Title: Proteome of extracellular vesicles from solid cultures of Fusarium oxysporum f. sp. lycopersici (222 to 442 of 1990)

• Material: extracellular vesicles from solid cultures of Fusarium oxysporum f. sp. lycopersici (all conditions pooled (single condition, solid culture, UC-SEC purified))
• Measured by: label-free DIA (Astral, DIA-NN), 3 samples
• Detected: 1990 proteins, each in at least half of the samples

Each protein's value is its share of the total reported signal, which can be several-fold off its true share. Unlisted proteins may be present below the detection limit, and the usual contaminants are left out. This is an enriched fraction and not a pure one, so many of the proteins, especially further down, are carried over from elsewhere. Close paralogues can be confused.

222. ADP-ribosylation factor (FOTG_08732) — 0.068%
223. Secreted protein NIS1 (FOTG_09084) — 0.068%
224. 40S ribosomal protein S2 (FOTG_05432) — 0.067%
225. Brefeldin A resistance protein BFR1 (Maintenance of normal ploidy) (FOTG_07868) — 0.067%
226. Proteasome subunit alpha type (FOTG_03328) — 0.067%
227. Eukaryotic translation initiation factor 3 subunit M (FOTG_00425) — 0.066%
228. Phosphoglycerate kinase (FOTG_17895) — 0.066%
229. Translation initiation factor 4G (FOTG_03840) — 0.065%
230. Pyruvate decarboxylase (FOTG_16355) — 0.065%
231. Band 7 domain-containing protein (FOTG_06999) — 0.065%
232. Phytocyanin domain-containing protein (FOTG_07874) — 0.065%
233. Nucleoside diphosphate kinase (FOTG_02491) — 0.065%
234. 40S ribosomal protein S17 (FOTG_04100) — 0.065%
235. FAD-binding PCMH-type domain-containing protein (FOTG_12750) — 0.065%
236. superoxide dismutase (FOTG_08628) — 0.064%
237. Adenylate kinase (ADK1) — 0.063%
238. 5-methyltetrahydropteroyltriglutamate--homocysteine S-methyltransferase (FOTG_06890) — 0.063%
239. chitin synthase (FOTG_09936) — 0.063%
240. Fibronectin type-III domain-containing protein (FOTG_18342) — 0.062%
241. PH domain-containing protein (FOTG_07467) — 0.062%
242. Heat shock 70 kDa protein 12A (FOTG_01753) — 0.062%
243. Glyceraldehyde-3-phosphate dehydrogenase (FOTG_07606) — 0.062%
244. beta-glucosidase (FOTG_08558) — 0.061%
245. Importin N-terminal domain-containing protein (FOTG_03651) — 0.061%
246. Nucleolar complex protein 2 (FOTG_04573) — 0.061%
247. Proteasome subunit beta (FOTG_05790) — 0.061%
248. Amino acid permease/ SLC12A domain-containing protein (FOTG_07162) — 0.061%
249. FK506-binding protein (FOTG_05590) — 0.061%
250. Eukaryotic translation initiation factor 3 subunit H (FOTG_04069) — 0.06%
251. Uncharacterized protein (FOTG_06021) — 0.06%
252. 60S ribosomal protein L12 (FOTG_09991) — 0.059%
253. 26S proteasome regulatory subunit RPN2 (FOTG_00082) — 0.058%
254. Peptidase A1 domain-containing protein (FOTG_15406) — 0.058%
255. Small nuclear ribonucleoprotein E (FOTG_09846) — 0.058%
256. Lysophospholipase (FOTG_15090) — 0.058%
257. 40S ribosomal protein S19 (FOTG_09048) — 0.057%
258. Eukaryotic translation initiation factor 3 subunit F (FOTG_02835) — 0.057%
259. Carboxypeptidase (FOTG_19019) — 0.057%
260. Pyruvate decarboxylase (FOTG_07447) — 0.057%
261. Inosine-5'-monophosphate dehydrogenase (FOTG_06326) — 0.056%
262. Protein disulfide-isomerase (FOTG_05803) — 0.055%
263. Translocation protein SEC63 (FOTG_01124) — 0.055%
264. Eukaryotic translation initiation factor 3 subunit A (TIF32) — 0.055%
265. t-SNARE coiled-coil homology domain-containing protein (FOTG_02772) — 0.055%
266. Peptidase A1 domain-containing protein (FOTG_11445) — 0.055%
267. PH domain-containing protein (FOTG_01617) — 0.055%
268. Murein transglycosylase (FOTG_02663) — 0.055%
269. Proteasome subunit alpha type (FOTG_04870) — 0.055%
270. UDP-glucose 6-dehydrogenase (FOTG_06675) — 0.055%
271. Peptide hydrolase (FOTG_07374) — 0.055%
272. non-specific serine/threonine protein kinase (FOTG_02847) — 0.055%
273. Trichothecene biosynthesis protein (FOTG_16844) — 0.054%
274. SHSP domain-containing protein (FOTG_12061) — 0.054%
275. Thioredoxin (FOTG_07388) — 0.054%
276. CipC-like antibiotic response protein (FOTG_12526) — 0.054%
277. Diazepam-binding inhibitor (GABA receptor modulator, acyl-CoA-binding protein) (FOTG_07911) — 0.053%
278. Cerevisin (FOTG_12971) — 0.053%
279. Ribosomal protein L15 (FOTG_06300) — 0.053%
280. 40S ribosomal protein S5 (FOTG_02442) — 0.053%
281. AMP-activated protein kinase glycogen-binding domain-containing protein (FOTG_02730) — 0.052%
282. Tubulin alpha chain (FOTG_04344) — 0.052%
283. Meiotically up-regulated protein Msb1/Mug8 domain-containing protein (FOTG_04249) — 0.052%
284. RNA helicase (FOTG_06791) — 0.052%
285. Riboflavin kinase (FOTG_01535) — 0.052%
286. Meiotically up-regulated gene 89 protein (FOTG_02920) — 0.052%
287. ribonuclease T1 (FOTG_10882) — 0.05%
288. Molecular chaperone HtpG (FOTG_02113) — 0.05%
289. Secreted protein (FOTG_10270) — 0.05%
290. Beta-xylanase (FOTG_14540) — 0.049%
291. MFS transporter, PHS family, inorganic phosphate transporter (FOTG_04124) — 0.049%
292. Proteasome subunit alpha type (FOTG_00929) — 0.049%
293. Probable beta-glucosidase btgE (FOTG_05808) — 0.049%
294. Succinate dehydrogenase (Ubiquinone) flavoprotein subunit (FOTG_00261) — 0.049%
295. 60S acidic ribosomal protein P0 (FOTG_00786) — 0.049%
296. Uncharacterized protein (FOTG_13988) — 0.048%
297. 40S ribosomal protein S20 (FOTG_03927) — 0.048%
298. Eukaryotic translation initiation factor 3 subunit B (PRT1) — 0.048%
299. Carbonic anhydrase (FOTG_10468) — 0.048%
300. U6 snRNA-associated Sm-like protein LSm5 (LSM5) — 0.048%
301. Linalool dehydratase/isomerase domain-containing protein (FOTG_11391) — 0.048%
302. Peanut-like protein 1 (Cell division control like protein 1) (FOTG_03393) — 0.047%
303. FAD-binding domain-containing protein (FOTG_10517) — 0.046%
304. 40S ribosomal protein S24 (FOTG_10404) — 0.046%
305. RRM domain-containing protein (FOTG_14090) — 0.046%
306. Beta-fructofuranosidase (FOTG_01579) — 0.046%
307. Guanine nucleotide-binding protein subunit gamma (FOTG_00980) — 0.046%
308. Guanine nucleotide-binding protein subunit alpha (FOTG_03973) — 0.046%
309. Peptidyl-prolyl cis-trans isomerase (FOTG_00156) — 0.046%
310. 60S ribosomal protein L5 (FOTG_02884) — 0.045%
311. Dynamin GTPase (FOTG_05891) — 0.045%
312. Calpain catalytic domain-containing protein (FOTG_10122) — 0.045%
313. Myosin-1 (FOTG_05528) — 0.045%
314. THO complex subunit 2 (FOTG_04122) — 0.045%
315. Syntaxin 1B/2/3 (FOTG_04307) — 0.045%
316. Septin-type G domain-containing protein (FOTG_03742) — 0.045%
317. FAD-binding PCMH-type domain-containing protein (FOTG_16641) — 0.044%
318. Uncharacterized protein (FOTG_05023) — 0.044%
319. Lactase (FOTG_12406) — 0.044%
320. Amino acid permease/ SLC12A domain-containing protein (FOTG_05209) — 0.044%
321. Cation/H+ exchanger domain-containing protein (FOTG_11127) — 0.044%
322. U6 snRNA-associated Sm-like protein LSm2 (FOTG_06184) — 0.044%
323. Extracellular membrane protein CFEM domain-containing protein (FOTG_16449) — 0.044%
324. Cell division control protein 42 homolog (FOTG_03867) — 0.044%
325. GTP-binding nuclear protein (FOTG_05628) — 0.044%
326. Sorting nexin MVP1 (FOTG_09811) — 0.044%
327. Glycoside hydrolase 131 catalytic N-terminal domain-containing protein (FOTG_09245) — 0.043%
328. Succinate dehydrogenase [ubiquinone] flavoprotein subunit, mitochondrial (FOTG_00262) — 0.043%
329. 6-phosphogluconolactonase (FOTG_09816) — 0.043%
330. AP-2 complex subunit alpha (FOTG_06277) — 0.043%
331. FAS1 domain-containing protein (FOTG_01960) — 0.042%
332. CFEM domain-containing protein (FOTG_08644) — 0.042%
333. ATP-dependent RNA helicase (FOTG_08024) — 0.042%
334. Protein-arginine deiminase C-terminal domain-containing protein (FOTG_17175) — 0.042%
335. Extracellular membrane protein CFEM domain-containing protein (FOTG_08420) — 0.042%
336. Carboxypeptidase (FOTG_00707) — 0.042%
337. Eukaryotic translation initiation factor 3 subunit C (NIP1) — 0.042%
338. ADP/ATP translocase (FOTG_02440) — 0.042%
339. UBL3-like ubiquitin domain-containing protein (FOTG_07890) — 0.042%
340. DUF3533 domain-containing protein (FOTG_13542) — 0.041%
341. Vesicle-associated membrane protein 4 (FOTG_01732) — 0.041%
342. rRNA 2'-O-methyltransferase fibrillarin (FOTG_10043) — 0.041%
343. Translation initiation factor 1A (FOTG_01498) — 0.041%
344. PRA1 family protein (FOTG_00754) — 0.041%
345. ATP-dependent RNA helicase eIF4A (FOTG_00772) — 0.041%
346. Major facilitator superfamily (MFS) profile domain-containing protein (FOTG_05879) — 0.04%
347. Sugar phosphate transporter domain-containing protein (FOTG_05421) — 0.04%
348. Fimbrin (FOTG_02700) — 0.04%
349. Major facilitator superfamily (MFS) profile domain-containing protein (FOTG_12332) — 0.04%
350. Uncharacterized protein (FOTG_05775) — 0.04%
351. 20S proteasome subunit beta 6 (FOTG_05699) — 0.039%
352. ATP-binding cassette, subfamily G (WHITE), member 2, PDR (FOTG_01304) — 0.039%
353. DUF1748-domain-containing protein (FOTG_00011) — 0.039%
354. CRAL-TRIO domain-containing protein (FOTG_06831) — 0.039%
355. MFS transporter, SP family, sugar:H+ symporter (FOTG_14252) — 0.039%
356. Alkaline phosphatase (FOTG_08571) — 0.039%
357. Imidazoleglycerol-phosphate dehydratase (FOTG_02360) — 0.039%
358. pectin lyase (FOTG_08387) — 0.039%
359. aspartate--tRNA ligase (FOTG_09915) — 0.039%
360. Large ribosomal subunit protein eL39 (FOTG_00683) — 0.039%
361. Casein kinase II subunit alpha (FOTG_04385) — 0.038%
362. Uncharacterized protein (FOTG_15380) — 0.038%
363. Sm protein F (FOTG_05565) — 0.038%
364. Purine-cytosine permease FCY21 (FOTG_15685) — 0.038%
365. ATPase (FOTG_16787) — 0.037%
366. 60S ribosomal protein L38 (FOTG_02587) — 0.037%
367. Glucose-methanol-choline oxidoreductase N-terminal domain-containing protein (FOTG_08856) — 0.037%
368. Uncharacterized protein (FOTG_00184) — 0.037%
369. 5'/3'-nucleotidase SurE (FOTG_14300) — 0.037%
370. Nucleolar protein 58 (FOTG_06998) — 0.037%
371. Aminotransferase class I/classII domain-containing protein (FOTG_02223) — 0.037%
372. Glutamate decarboxylase (FOTG_05337) — 0.036%
373. Inorganic pyrophosphatase (FOTG_06017) — 0.036%
374. N-acetyltransferase domain-containing protein (FOTG_11145) — 0.036%
375. Proteasome subunit alpha type (FOTG_07660) — 0.036%
376. Uncharacterized protein (FOTG_08518) — 0.036%
377. Uncharacterized protein (FOTG_02798) — 0.036%
378. Amino acid permease/ SLC12A domain-containing protein (FOTG_17291) — 0.036%
379. 26S proteasome regulatory subunit N5 (FOTG_03675) — 0.036%
380. T-complex protein 1 subunit zeta (FOTG_07539) — 0.036%
381. Phospholipid-transporting ATPase (FOTG_01808) — 0.036%
382. Glutamine synthetase (FOTG_03142) — 0.036%
383. Cip1-like core domain-containing protein (FOTG_08397) — 0.035%
384. Ras-like protein Rab-11B (FOTG_07994) — 0.035%
385. Nucleoporin POM33 (FOTG_04204) — 0.035%
386. Heat shock 70kDa protein 4 (FOTG_09949) — 0.035%
387. 20S proteasome subunit alpha 1 (FOTG_03151) — 0.035%
388. EDE1 protein (FOTG_07687) — 0.035%
389. 30S ribosomal protein S10e (FOTG_07592) — 0.034%
390. Methyltransferase-like protein 7B (FOTG_03190) — 0.034%
391. GTP-binding protein ypt1 (FOTG_06954) — 0.034%
392. Ubiquitin homeostasis protein lub1 (FOTG_11108) — 0.034%
393. E2 ubiquitin-conjugating enzyme (FOTG_06864) — 0.034%
394. beta-N-acetylhexosaminidase (FOTG_16769) — 0.034%
395. Small nuclear ribonucleoprotein G (FOTG_04499) — 0.034%
396. Small nuclear ribonucleoprotein Sm D1 (FOTG_06186) — 0.034%
397. Uncharacterized protein (FOTG_11607) — 0.033%
398. Uridylate kinase (FOTG_00423) — 0.033%
399. ENTH domain-containing protein (FOTG_04511) — 0.033%
400. Trypsin (FOTG_10863) — 0.033%
401. Eukaryotic translation initiation factor 3 subunit K (FOTG_07537) — 0.033%
402. Wiskott-Aldrich syndrome protein (FOTG_01497) — 0.033%
403. valine--tRNA ligase (FOTG_00762) — 0.033%
404. Adenylyl cyclase-associated protein (FOTG_09984) — 0.033%
405. 60S acidic ribosomal protein P1 (FOTG_03303) — 0.032%
406. Zinc-regulated transporter 2 (FOTG_09047) — 0.032%
407. Pre-mRNA-splicing factor (FOTG_03842) — 0.032%
408. ABC transporter domain-containing protein (FOTG_11166) — 0.032%
409. tryptophan--tRNA ligase (FOTG_03034) — 0.032%
410. Apple domain-containing protein (FOTG_10052) — 0.032%
411. Elongation factor 1-gamma (FOTG_00195) — 0.032%
412. Vacuolar protein sorting/targeting protein 10 (FOTG_08674) — 0.032%
413. 26S protease regulatory subunit 6A (FOTG_09907) — 0.032%
414. 40S ribosomal protein S12 (FOTG_00916) — 0.032%
415. glutamine--fructose-6-phosphate transaminase (isomerizing) (FOTG_05746) — 0.032%
416. Rho-type GTPase-activating protein 1 (FOTG_05751) — 0.031%
417. Dienelactone hydrolase domain-containing protein (FOTG_15268) — 0.031%
418. Rho GDP-dissociation inhibitor (FOTG_04726) — 0.031%
419. Uncharacterized protein (FOTG_12493) — 0.031%
420. Protein transport protein SEC23 (FOTG_09990) — 0.031%
421. Phospho-2-dehydro-3-deoxyheptonate aldolase (FOTG_01898) — 0.031%
422. isoleucine--tRNA ligase (FOTG_06746) — 0.031%
423. chitinase (FOTG_15170) — 0.031%
424. Ras-like protein (FOTG_07837) — 0.031%
425. argininosuccinate synthase (FOTG_08123) — 0.031%
426. CRAL-TRIO domain-containing protein (FOTG_04198) — 0.031%
427. CBM-cenC domain-containing protein (FOTG_10277) — 0.031%
428. ethanolamine kinase (FOTG_05876) — 0.031%
429. ABC transporter domain-containing protein (FOTG_12539) — 0.03%
430. Eukaryotic translation initiation factor 3 subunit D (FOTG_05885) — 0.03%
431. Lipocalin-like domain-containing protein (FOTG_05781) — 0.03%
432. RanBD1 domain-containing protein (FOTG_06526) — 0.03%
433. 3-carboxymuconate cyclase (FOTG_12089) — 0.03%
434. 40S ribosomal protein S30 (FOTG_08897) — 0.03%
435. Histone H2A (FOTG_05264) — 0.029%
436. glutamate--tRNA ligase (FOTG_12220) — 0.029%
437. Glutamate--ammonia ligase (FOTG_12988) — 0.029%
438. Uncharacterized protein (FOTG_14508) — 0.029%
439. histidine--tRNA ligase (FOTG_00728) — 0.029%
440. Glucose-6-phosphate isomerase (FOTG_02672) — 0.029%
441. phosphoglycerate dehydrogenase (FOTG_00123) — 0.029%
442. V-type proton ATPase catalytic subunit A (FOTG_00581) — 0.029%